Title: Arabidopsis thaliana At1g67280 – Probable lactoylglutathione lyase, chloroplastic

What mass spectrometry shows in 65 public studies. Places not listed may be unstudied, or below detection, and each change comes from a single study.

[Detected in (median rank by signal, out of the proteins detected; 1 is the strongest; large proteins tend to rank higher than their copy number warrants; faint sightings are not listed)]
• leaf epidermis (Arabidopsis thaliana with Fusarium graminearum)  no. 190 of 3600 (1 study)
• leaf epidermis  no. 220 of 3700 (1 study)
• rosette  no. 350 of 2500 (5 studies, 280 to 720)
• seedling (Arabidopsis thaliana with Actinacidiphila cocklensis)  no. 400 of 2400 (1 study)
• leaf  no. 380 of 2100 (17 studies, middle half 280 to 460)
• seedling (Arabidopsis thaliana with Actinacidiphila bryophytorum)  no. 410 of 2400 (1 study)
• shoot  no. 580 of 4400 (5 studies, 290 to 1400)
• seedling  no. 550 of 3800 (19 studies, middle half 400 to 760)
• seed  no. 690 of 4600 (2 studies, 470 to 920)
• whole plant  no. 880 of 4600 (5 studies, 610 to 1200)
• cell suspension culture  no. 1700 of 4800 (1 study)
• cultured cells  no. 1800 of 5100 (2 studies, 1800 to 1900)
• root  no. 2100 of 5700 (6 studies, 800 to 3000)
• dry seed  no. 1600 of 2800 (1 study)

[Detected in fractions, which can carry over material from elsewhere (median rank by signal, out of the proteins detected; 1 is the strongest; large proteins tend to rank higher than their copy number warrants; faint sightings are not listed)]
• leaf apoplast, apoplastic fluid  no. 230 of 1800 (1 study)
• leaf apoplast, apoplastic fluid (Arabidopsis thaliana with Albugo laibachii)  no. 250 of 2000 (1 study)
• leaf, chloroplasts  no. 280 of 1400 (1 study)
• leaf apoplast, apoplastic fluid (Arabidopsis thaliana with Albugo candida)  no. 360 of 2000 (1 study)
• leaf, soluble fraction  no. 360 of 2000 (2 studies, 92 to 640)
• leaf, thylakoid membranes  no. 440 of 2000 (1 study)
• leaf, apoplastic fluid  no. 380 of 1300 (1 study)
• seed, monosomes  no. 940 of 6300 (1 study)
• shoot, thylakoids  no. 610 of 2600 (1 study)
• hypocotyl, cytosol  no. 880 of 2900 (1 study)
• seed, polysomes  no. 1400 of 5300 (1 study)

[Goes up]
• seeds of Arabidopsis thaliana accession Cvi-0 vs seeds of Arabidopsis thaliana accession Col-0; Cvi-0 vs Col-0, imbibed seeds, monosomal fraction: 2.1-fold (n=3)
• whole seedlings of Arabidopsis thaliana Col-0 grown 3 days in the dark; 24 h white light vs 0 h (etiolated): 1.7-fold (n=3)
• whole seedlings of Arabidopsis thaliana Col-0 grown 3 days in the dark; 48 h white light vs 0 h (etiolated): 2.2-fold (n=3)
• whole seedlings of Arabidopsis thaliana Col-0 grown 3 days in the dark; 72 h white light vs 0 h (etiolated): 2-fold (n=3)
• whole seedlings of Arabidopsis thaliana Col-0 grown 3 days in the dark; 96 h white light vs 0 h (etiolated): 1.9-fold (n=3)

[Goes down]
• 6-day-old Arabidopsis thaliana Col-0 seedlings; lincomycin vs untreated, in Col-0: 2-fold (n=3)
• 6-day-old Arabidopsis thaliana gun1-102 mutant seedlings; lincomycin vs untreated, in gun1-102 mutant: 2.1-fold (n=3)
• whole Arabidopsis thaliana plants; var1-1 mutant vs wild type, at 22 °C: 2-fold (n=3)
• whole Arabidopsis thaliana plants; var1-1 mutant vs wild type, under cold stress at 12 °C: 2-fold (n=3)